**AT3g17020/K14A17_14 (At3g17020) in Arabidopsis thaliana**

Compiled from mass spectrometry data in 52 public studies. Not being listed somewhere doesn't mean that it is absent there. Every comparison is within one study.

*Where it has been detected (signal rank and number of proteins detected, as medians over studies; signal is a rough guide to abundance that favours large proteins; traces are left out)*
cultured cells: #620 of 4700 (2 studies, 530 to 700)
root: #810 of 6600 (5 studies, 140 to 2000)
whole plant: #730 of 4600 (5 studies, 460 to 970)
seed: #780 of 4400 (2 studies, 300 to 1300)
leaf epidermis: #800 of 3700 (1 study)
seedling: #1000 of 3800 (17 studies, middle half 840 to 1200)
leaf: #840 of 2600 (11 studies, middle half 690 to 980)
shoot: #1000 of 3700 (5 studies, 300 to 3800)
rosette: #990 of 3100 (4 studies, 280 to 1700)
leaf epidermis (Arabidopsis thaliana with Fusarium graminearum): #1100 of 3600 (1 study)
seedling (Arabidopsis thaliana with Actinacidiphila cocklensis): #1500 of 2400 (1 study)
seedling (Arabidopsis thaliana with Actinacidiphila bryophytorum): #1500 of 2400 (1 study)
mature pollen: #1900 of 3700 (1 study)

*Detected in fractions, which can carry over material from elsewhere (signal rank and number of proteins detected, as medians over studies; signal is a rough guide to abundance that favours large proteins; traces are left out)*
cell suspension culture, soluble fraction: #89 of 6000 (1 study)
seed, polysomes: #360 of 5300 (1 study)
cultured cells, clathrin-coated vesicles: #620 of 3400 (1 study)
seed, monosomes: #1100 of 6300 (1 study)

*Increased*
Cvi-0 vs Col-0, imbibed seeds, monosomal fraction [seeds of Arabidopsis thaliana accession Cvi-0 vs seeds of Arabidopsis thaliana accession Col-0]: 2.5× (n=3)
carbon starvation vs control with carbon [Arabidopsis thaliana Col-0 plants]: 1.7× (n=4)
carbon starvation vs control with carbon, in atg5 knockout [Arabidopsis thaliana plants]: 1.9× (n=4)
carbon starvation vs control with carbon, in atg7 knockout [Arabidopsis thaliana plants]: 1.7× (n=4)
carbon starvation vs control with carbon, in atg8 nine-gene mutant [Arabidopsis thaliana plants]: 1.6× (n=4)

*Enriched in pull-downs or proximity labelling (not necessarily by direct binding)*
FLAG-tagged wild-type HSP70-1 pull-down vs untagged control [anti-FLAG pull-downs from roots of Arabidopsis thaliana fei1fei2 seedlings]: 2.2× (n=6)
SWP73A-YFP pull-down vs YFP-only control [anti-GFP pull-downs from three-week-old Arabidopsis thaliana plants]: 6.6× (n=6)
SWP73B-YFP pull-down vs YFP-only control [anti-GFP pull-downs from three-week-old Arabidopsis thaliana plants]: 5.2× (n=6)
SWI3D-YFP pull-down vs YFP-only control [anti-GFP pull-downs from three-week-old Arabidopsis thaliana plants]: quantified only in SWI3D bait (n=3)

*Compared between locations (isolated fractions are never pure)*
purified trichomes vs trichome-depleted leaf [Arabidopsis thaliana]: 3× lower (n=4)